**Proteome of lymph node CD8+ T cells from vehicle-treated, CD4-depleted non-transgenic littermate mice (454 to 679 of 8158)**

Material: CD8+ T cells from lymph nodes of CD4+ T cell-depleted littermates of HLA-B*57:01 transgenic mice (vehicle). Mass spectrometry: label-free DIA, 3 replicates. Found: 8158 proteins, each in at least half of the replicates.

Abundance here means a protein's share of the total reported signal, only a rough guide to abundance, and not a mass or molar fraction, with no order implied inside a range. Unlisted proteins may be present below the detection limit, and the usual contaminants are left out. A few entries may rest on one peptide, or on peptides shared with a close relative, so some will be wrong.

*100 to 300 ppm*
symbol	protein name
Acadm	Medium-chain specific acyl-CoA dehydrogenase, mitochondrial
Acads	Short-chain specific acyl-CoA dehydrogenase, mitochondrial
Acin1	Apoptotic chromatin condensation inducer in the nucleus
Actl6a	Actin-like protein 6A
Acyp1	Acylphosphatase-1
Add1	Alpha-adducin
Aimp1	Aminoacyl tRNA synthase complex-interacting multifunctional protein 1
Aldh18a1	Delta-1-pyrroline-5-carboxylate synthase
Ap1m1	AP-1 complex subunit mu-1
Aprt	Adenine phosphoribosyltransferase
Arhgap1	Rho GTPase-activating protein 1
Arhgap45	Rho GTPase-activating protein 45
Atp2a2	Sarcoplasmic/endoplasmic reticulum calcium ATPase 2
Atp5f1c	ATP synthase F(1) complex subunit gamma, mitochondrial
Atp5mj	ATP synthase F(0) complex subunit j, mitochondrial
Atp5pd	ATP synthase peripheral stalk subunit d, mitochondrial
Atp5pf	ATP synthase peripheral stalk subunit F6, mitochondrial
Bpifa2	BPI fold-containing family A member 2
Bub3	Mitotic checkpoint protein BUB3
Bzw1	eIF5-mimic protein 2
Cacybp	Calcyclin-binding protein
Cbfb	Core-binding factor subunit beta
Cdc5l	Cell division cycle 5-like protein
Cdipt	CDP-diacylglycerol--inositol 3-phosphatidyltransferase
Chd4	Chromodomain-helicase-DNA-binding protein 4
Chmp1b1	Charged multivesicular body protein 1B1
Cisd2	CDGSH iron-sulfur domain-containing protein 2
Clpp	ATP-dependent Clp protease proteolytic subunit, mitochondrial
Cmpk1	UMP-CMP kinase
Copb1	Coatomer subunit beta
Copb2	Coatomer subunit beta'
Coro1b	Coronin-1B
Cox6b1	Cytochrome c oxidase subunit 6B1
Cox7a2	Cytochrome c oxidase subunit 7A2, mitochondrial
Cpsf6	Cleavage and polyadenylation specificity factor subunit 6
Csk	Tyrosine-protein kinase CSK
Csnk2b	Casein kinase II subunit beta
Ctsc	Dipeptidyl peptidase 1
Cyb5b	Cytochrome b5 type B
Dapl1	Death-associated protein-like 1
Dars1	Aspartate--tRNA ligase, cytoplasmic
Dbnl	Drebrin-like protein
Dnaja1	DnaJ homolog subfamily A member 1
Dnajc8	DnaJ homolog subfamily C member 8
Dnm2	Dynamin-2
Dock2	Dedicator of cytokinesis protein 2
Ebp	3-beta-hydroxysteroid-Delta(8),Delta(7)-isomerase
Echs1	Enoyl-CoA hydratase, mitochondrial
Eftud2	116 kDa U5 small nuclear ribonucleoprotein component
Eif2s3x	Eukaryotic translation initiation factor 2 subunit 3, X-linked
Eif3a	Eukaryotic translation initiation factor 3 subunit A
Eif3b	Eukaryotic translation initiation factor 3 subunit B
Eif3d	Eukaryotic translation initiation factor 3 subunit D
Eif3e	Eukaryotic translation initiation factor 3 subunit E
Eif3f	Eukaryotic translation initiation factor 3 subunit F
Eif3g	Eukaryotic translation initiation factor 3 subunit G
Eif3i	Eukaryotic translation initiation factor 3 subunit I
Eif4a1	Eukaryotic initiation factor 4A-I
Eif6	Eukaryotic translation initiation factor 6
Elmo1	Engulfment and cell motility protein 1
Eprs1	Bifunctional glutamate/proline--tRNA ligase
Erap1	Endoplasmic reticulum aminopeptidase 1
Evl	Ena/VASP-like protein
Fen1	Flap endonuclease 1
Fh	Fumarate hydratase, mitochondrial
Fkbp2	Peptidyl-prolyl cis-trans isomerase FKBP2
Fkbp3	Peptidyl-prolyl cis-trans isomerase FKBP3
Fmnl1	Formin-like protein 1
Fubp1	Far upstream element-binding protein 1
Gart	Trifunctional purine biosynthetic protein adenosine-3
Gfus	GDP-L-fucose synthase
Glod4	Glyoxalase domain-containing protein 4
Gm2a	Ganglioside GM2 activator
Gmfg	Glia maturation factor gamma
Gnb2	Guanine nucleotide-binding protein G(I)/G(S)/G(T) subunit beta-2
Got1	Aspartate aminotransferase, cytoplasmic
Gpd1l	Glycerol-3-phosphate dehydrogenase 1-like protein
Grb2	Growth factor receptor-bound protein 2
Gsn	Gelsolin
Gstp1	Glutathione S-transferase P 1
Hadh	Hydroxyacyl-coenzyme A dehydrogenase, mitochondrial
Hcfc1	Host cell factor 1
Hk1	Hexokinase-1
Hp1bp3	Heterochromatin protein 1-binding protein 3
Hpcal1	Hippocalcin-like protein 1
Hprt1	Hypoxanthine-guanine phosphoribosyltransferase
Hspa4	Heat shock 70 kDa protein 4
Ikzf1	DNA-binding protein Ikaros
Immt	MICOS complex subunit Mic60
Itch	E3 ubiquitin-protein ligase Itchy
Itgb2	Integrin beta-2
Kars1	Lysine--tRNA ligase
Kbtbd11	Kelch repeat and BTB domain-containing protein 11
Khdrbs1	KH domain-containing, RNA-binding, signal transduction-associated protein 1
Krt18	Keratin, type I cytoskeletal 18
Lcp2	Lymphocyte cytosolic protein 2
Lgals9	Galectin-9
Limd2	LIM domain-containing protein 2
Lmnb2	Lamin-B2
Lsm4	U6 snRNA-associated Sm-like protein LSm4
Luc7l2	Putative RNA-binding protein Luc7-like 2
Magoh/Magohb	Protein mago nashi homolog
Mapk1	Mitogen-activated protein kinase 1
Mapre1	Microtubule-associated protein RP/EB family member 1
Mat2b	Methionine adenosyltransferase 2 subunit beta
Mcm5	DNA replication licensing factor MCM5
Mcpt4	Mast cell protease 4
Mndal	Myeloid cell nuclear differentiation antigen-like protein
Mtch2	Mitochondrial carrier homolog 2
Mtpn	Myotrophin
Mybbp1a	Myb-binding protein 1A
Myg1	MYG1 exonuclease
Nap1l4	Nucleosome assembly protein 1-like 4
Nars1	Asparagine--tRNA ligase, cytoplasmic
Ndufa12	NADH dehydrogenase [ubiquinone] 1 alpha subcomplex subunit 12
Ndufa13	NADH dehydrogenase [ubiquinone] 1 alpha subcomplex subunit 13
Ndufb10	NADH dehydrogenase [ubiquinone] 1 beta subcomplex subunit 10
Ndufs2	NADH dehydrogenase [ubiquinone] iron-sulfur protein 2, mitochondrial
Ndufs4	NADH dehydrogenase [ubiquinone] iron-sulfur protein 4, mitochondrial
Nmt1	Glycylpeptide N-tetradecanoyltransferase 1
Npc2	NPC intracellular cholesterol transporter 2
Nudt21	Cleavage and polyadenylation specificity factor subunit 5
Numa1	Nuclear mitotic apparatus protein 1
Ola1	Obg-like ATPase 1
Opa1	Dynamin-like GTPase OPA1, mitochondrial
Oxct1	Succinyl-CoA:3-ketoacid coenzyme A transferase 1, mitochondrial
P01852	T-cell receptor beta-1 chain C region
Pabpn1	Polyadenylate-binding protein 2
Pafah1b1	Platelet-activating factor acetylhydrolase IB subunit beta
Paics	Bifunctional phosphoribosylaminoimidazole carboxylase/phosphoribosylaminoimidazole succinocarboxamide synthetase
Pak2	Serine/threonine-protein kinase PAK 2
Parp1	Poly [ADP-ribose] polymerase 1
Pdcd10	Programmed cell death protein 10
Pdcd4	Programmed cell death protein 4
Pdcd6ip	Programmed cell death 6-interacting protein
Pdia4	Protein disulfide-isomerase A4
Pdia6	Protein disulfide-isomerase A6
Pdlim1	PDZ and LIM domain protein 1
Pfkp	ATP-dependent 6-phosphofructokinase, platelet type
Pik3cd	Phosphatidylinositol 4,5-bisphosphate 3-kinase catalytic subunit delta isoform
Pmm2	Phosphomannomutase 2
Ppa1	Inorganic pyrophosphatase
Ppih	Peptidyl-prolyl cis-trans isomerase H
Ppm1g	Protein phosphatase 1G
Ppp1ca	Serine/threonine-protein phosphatase PP1-alpha catalytic subunit
Ppp2cb	Serine/threonine-protein phosphatase 2A catalytic subunit beta isoform
Ppp4c	Serine/threonine-protein phosphatase 4 catalytic subunit
Prkcsh	Glucosidase 2 subunit beta
Prmt1	Protein arginine N-methyltransferase 1
Prpf8	Pre-mRNA-processing-splicing factor 8
Prpsap1	Phosphoribosyl pyrophosphate synthase-associated protein 1
Psap	Prosaposin
Psma2	Proteasome subunit alpha type-2
Psma5	Proteasome subunit alpha type-5
Psmb2	Proteasome subunit beta type-2
Psmb3	Proteasome subunit beta type-3
Psmc4	26S proteasome regulatory subunit 6B
Psmd11	26S proteasome non-ATPase regulatory subunit 11
Puf60	Poly(U)-binding-splicing factor PUF60
Pycard	Apoptosis-associated speck-like protein containing a CARD
Rab7a	Ras-related protein Rab-7a
Raly	RNA-binding protein Raly
Rasal3	RAS protein activator like-3
Rbm3	RNA-binding protein 3
Rbm39	RNA-binding protein 39
Rgs10	Regulator of G-protein signaling 10
Rhog	Rho-related GTP-binding protein RhoG
Rpa1	Replication protein A 70 kDa DNA-binding subunit
Rpl28	Large ribosomal subunit protein eL28
Rpn1	Dolichyl-diphosphooligosaccharide--protein glycosyltransferase subunit 1
Rprd1b	Regulation of nuclear pre-mRNA domain-containing protein 1B
Rsl1d1	Ribosomal L1 domain-containing protein 1
Rtcb	RNA-splicing ligase RtcB homolog
Ruvbl1	RuvB-like 1
Ruvbl2	RuvB-like 2
S100a13	Protein S100-A13
Sae1	SUMO-activating enzyme subunit 1
Safb	Scaffold attachment factor B1
Sar1b	Small COPII coat GTPase SAR1B
Sarnp	SAP domain-containing ribonucleoprotein
Sdhb	Succinate dehydrogenase [ubiquinone] iron-sulfur subunit, mitochondrial
Sec11a	Signal peptidase complex catalytic subunit SEC11A
Sec13	Protein SEC13 homolog
Sec61a1	Protein transport protein Sec61 subunit alpha isoform 1
Selenoh	Selenoprotein H
Sf3a3	Splicing factor 3A subunit 3
Sf3b1	Splicing factor 3B subunit 1
Sf3b5	Splicing factor 3B subunit 5
Smu1	WD40 repeat-containing protein SMU1
Snd1	Staphylococcal nuclease domain-containing protein 1
Snrnp200	U5 small nuclear ribonucleoprotein 200 kDa helicase
Snrnp40	U5 small nuclear ribonucleoprotein 40 kDa protein
Snrpa	U1 small nuclear ribonucleoprotein A
Snrpa1	U2 small nuclear ribonucleoprotein A'
Spr	Sepiapterin reductase
Ssr1	Translocon-associated protein subunit alpha
Ssrp1	FACT complex subunit SSRP1
St13	Hsc70-interacting protein
Stk4	Serine/threonine-protein kinase 4
Sucla2	Succinate--CoA ligase [ADP-forming] subunit beta, mitochondrial
Suclg1	Succinate--CoA ligase [ADP/GDP-forming] subunit alpha, mitochondrial
Sun2	SUN domain-containing protein 2
Tap1	Antigen peptide transporter 1
Tapbp	Tapasin
Tcea1	Transcription elongation factor A protein 1
Tcerg1	Transcription elongation regulator 1
Tgtp2/Tgtp1	T-cell-specific guanine nucleotide triphosphate-binding protein 2
Them6	Protein THEM6
Tm9sf3	Transmembrane 9 superfamily member 3
Tnfaip8l1	Tumor necrosis factor alpha-induced protein 8-like protein 1
Tsn	Translin
Ttr	Transthyretin
Txnl1	Thioredoxin-like protein 1
Ube2l3	Ubiquitin-conjugating enzyme E2 L3
Ubtf	Nucleolar transcription factor 1
Ubxn2b	UBX domain-containing protein 2B
Ufm1	Ubiquitin-fold modifier 1
Usp39	Ubiquitin carboxyl-terminal hydrolase 39
Vars1	Valine--tRNA ligase
Vav1	Proto-oncogene vav
Vdac3	Non-selective voltage-gated ion channel VDAC3
Xrn2	5'-3' exoribonuclease 2
Ywhae	14-3-3 protein epsilon
Znf207	BUB3-interacting and GLEBS motif-containing protein ZNF207
Znf706	Zinc finger protein 706
Zyg11b	Protein zyg-11 homolog B